# COL9A2 – Collagen alpha-2(IX) chain, Homo sapiens [Q14055]

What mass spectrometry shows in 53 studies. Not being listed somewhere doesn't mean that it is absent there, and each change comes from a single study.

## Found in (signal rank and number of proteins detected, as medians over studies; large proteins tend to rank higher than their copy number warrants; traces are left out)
- cardiac organoids | no. 120 of 6600 (1 study)
- articular cartilage deep zone | no. 41 of 99 (1 study)
- articular cartilage middle zone | no. 44 of 110 (1 study)
- intervertebral disc | no. 50 of 110 (1 study)
- epiretinal membrane | no. 160 of 1200 (1 study)
- articular cartilage | no. 330 of 3800 (2 studies, 170 to 490)
- articular cartilage superficial zone | no. 59 of 120 (1 study)
- aqueous humor | no. 180 of 740 (6 studies, 91 to 400)
- outer annulus fibrosus | no. 300 of 1500 (1 study)
- inner annulus fibrosus | no. 240 of 970 (1 study)
- vitreous humor | no. 250 of 600 (4 studies, 94 to 340)
- articular chondrocytes | no. 890 of 7200 (1 study)
- nucleus pulposus | no. 350 of 830 (1 study)
- NP/inner annulus fibrosus | no. 390 of 990 (1 study)
- COR-L24 cells | no. 2400 of 8500 (1 study)
- hESC-derived organoids | no. 2400 of 7200 (1 study)
- cartilage chondrocytes | no. 1700 of 3100 (1 study)
- retinal pigment epithelium | no. 3100 of 7100 (1 study)
- THP-1 cells | no. 2700 of 4800 (8 studies, middle half 2000 to 3400)
- THP-1 macrophages | no. 3000 of 5500 (3 studies, 1600 to 3300)
- OVSAHO cells | no. 2800 of 5000 (1 study)
- cerebral organoids | no. 3500 of 6900 (2 studies, 3400 to 3600)
- iPSC-derived retinal pigment epithelium | no. 3700 of 7600 (1 study)
- THP-1 macrophages (Homo sapiens with Vaccinia virus) | no. 3700 of 7200 (1 study)
- midbrain organoids | no. 3700 of 6300 (1 study)
- anterior lens capsule | no. 3600 of 5500 (1 study)
- Ishikawa cells | no. 4400 of 6800 (1 study)
- MDA-MB-468 cells | no. 7400 of 11000 (1 study)

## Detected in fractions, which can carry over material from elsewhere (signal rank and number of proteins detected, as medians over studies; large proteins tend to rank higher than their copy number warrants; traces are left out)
- aqueous humor, depleted of abundant proteins | no. 100 of 530 (1 study)

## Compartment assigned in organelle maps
- nucleus (UniProt gives secreted and extracellular space) | THP-1 cells

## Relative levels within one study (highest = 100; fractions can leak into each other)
- soft tissue cancer cell lines 100, haematopoietic and lymphoid cancer cell lines 82, endometrium cancer cell lines 54, pancreas cancer cell lines 22, down to biliary tract cancer cell lines 16
- SK-BR-3 cells 100, HCC70 cells 62, LCC2 cells 58, HCC1937 cells 41, down to BT-549 cells 18
- HCC1419 cells 100, T47D cells 48, BT-20 cells 39, MDA-MB-157 cells 38, down to HCC1143 cells 14
- HCC2157 cells 100, MDA-MB-468 cells 36, HCC1937 cells 35, SUM185PE cells 35, down to MDA-MB-231 cells 21
- CCRF-SB cells 100, COG-LL-356h cells 73, SEM cells 52, MN-60 cells 51, down to COG-LL-394h cells 7
- COR-L24 cells 100

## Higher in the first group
- EBV infection (4 days) vs uninfected — primary B cells isolated from human peripheral blood and cultured — 2.8-fold (n=3)
- EBV infection (7 days) vs uninfected — primary B cells isolated from human peripheral blood and cultured — 3.1-fold (n=3)
- EBV infection (14 days) vs uninfected — primary B cells isolated from human peripheral blood and cultured — 2.9-fold (n=3)
- EBV infection (28 days) vs uninfected — primary B cells isolated from human peripheral blood and cultured — 2.8-fold (n=3)
- embryoid body differentiation vs undifferentiated stem cells — embryoid bodies differentiated from human H9 embryonic stem cells vs human H9 embryonic stem cells — 1.5-fold (n=3)
- day 7 of differentiation vs day 0 iPSCs — human Ff-I01 iPSCs differentiated into hepatocyte-like cells in 2D culture — 4.9-fold (n=3)
- day 9 of differentiation vs day 0 iPSCs — human Ff-I01 iPSCs differentiated into hepatocyte-like cells in 2D culture — 9.2-fold (n=3)
- long-term estrogen deprivation vs parental regular medium — human MCF7 breast cancer cells — 1.6-fold (n=3)

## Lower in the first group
- iPSC 201B7 vs parental dermal fibroblasts — human induced pluripotent stem cells 201B7 vs human dermal fibroblasts HDF1388 in culture — quantified only in Fibroblasts (n=3)
- WEHI-092 (10 µM, 24 h) vs DMSO — human MDA-MB-231 breast cancer cells — 1.6-fold (n=5)
- WEHI-092 (6 h) vs DMSO — human MDA-MB-231 breast cancer cells — 1.6-fold (n=5)
- WEHI-092 (24 h) vs DMSO — human MDA-MB-231 breast cancer cells — 1.6-fold (n=5)
- 48 h after enzymatic dissociation vs undissociated monolayer — human induced pluripotent stem cell-derived retinal pigment epithelium monolayers — 1.8-fold (n=3)
- Semliki Forest virus infection vs mock — human THP-1 cells — 1.6-fold (n=4)

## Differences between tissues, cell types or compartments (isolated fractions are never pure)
- KURAMOCHI vs OVSAHO cells — Homo sapiens — 3.8-fold lower (n=6)